## GC6 Golgin candidate 6, Arabidopsis thaliana

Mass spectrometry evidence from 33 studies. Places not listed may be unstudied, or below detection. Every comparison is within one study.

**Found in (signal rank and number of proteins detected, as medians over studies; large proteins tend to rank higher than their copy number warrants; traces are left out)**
cell suspension culture — #1200 of 4800 (1 study)
seed — #1700 of 7800 (1 study)
leaf epidermis — #1700 of 3700 (1 study)
leaf epidermis (Arabidopsis thaliana with Fusarium graminearum) — #1700 of 3600 (1 study)
seedling — #2000 of 5000 (11 studies, middle half 1500 to 2700)
root — #2200 of 5700 (6 studies, 180 to 2700)
mature pollen — #1800 of 3700 (1 study)
leaf — #2200 of 4300 (1 study)
dry seed — #1800 of 2800 (1 study)
cultured cells — #2500 of 5100 (2 studies, 2000 to 3100)
shoot — #2800 of 6000 (3 studies, 340 to 4200)
whole plant — #2600 of 4800 (4 studies, 2000 to 4200)

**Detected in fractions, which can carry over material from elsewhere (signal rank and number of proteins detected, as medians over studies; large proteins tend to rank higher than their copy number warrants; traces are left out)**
seed, monosomes — #1500 of 6300 (1 study)
cell suspension culture, soluble fraction — #1500 of 6000 (1 study)
seed, polysomes — #1500 of 5300 (1 study)

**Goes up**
Arabidopsis thaliana Col-0 plants | nitrogen starvation vs control with nitrogen | 1.7× (n=4)
Arabidopsis thaliana plants | nitrogen starvation vs control with nitrogen, in atg5 knockout | 2.2× (n=4)
Arabidopsis thaliana plants | nitrogen starvation vs control with nitrogen, in atg7 knockout | 1.9× (n=4)
Arabidopsis thaliana plants | nitrogen starvation vs control with nitrogen, in atg8 nine-gene mutant | 1.9× (n=4)

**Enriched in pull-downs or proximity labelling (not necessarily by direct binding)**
anti-GFP pull-downs from Arabidopsis thaliana seedlings | GFP-FREE1 pull-down vs GFP alone | quantified only in GFP-FREE1 (n=3)
streptavidin pull-downs of biotinylated proteins from 4-day-old Arabidopsis thaliana seedlings | PNET1-TurboID pull-down vs wild type | quantified only in PNET1-TurboID (n=2)
streptavidin pull-downs from biotin-treated rhm1-1 mutant seedlings expressing TurboID-YFP-LTI6b vs streptavidin pull-downs from biotin-treated rhm1-1 mutant seedlings without TurboID construct | TurboID-YFP-LTI6b pull-down vs untagged rhm1-1 background | 9.4× (n=3)

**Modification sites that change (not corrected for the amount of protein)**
S911 phosphorylation (B0F9L4): Arabidopsis thaliana suspension cell cultures | phosphate vs phosphate-starved | 5.7× lower (n=4)
S911 phosphorylation (B0F9L4): Arabidopsis thaliana suspension cell cultures | phosphate vs phosphite | 7.2× lower (n=3)